## Protein kinase domain-containing protein (A0A2K5TL09) in Macaca fascicularis

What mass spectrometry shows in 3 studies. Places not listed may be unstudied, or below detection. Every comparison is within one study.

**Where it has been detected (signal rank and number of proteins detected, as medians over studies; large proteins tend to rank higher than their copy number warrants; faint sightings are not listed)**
sperm | #180 of 1500 (1 study)
liver | #2900 of 4300 (1 study)

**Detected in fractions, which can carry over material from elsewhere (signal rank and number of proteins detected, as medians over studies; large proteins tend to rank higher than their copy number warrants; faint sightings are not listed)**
cerebral cortex, synaptosomes | #1400 of 7900 (1 study)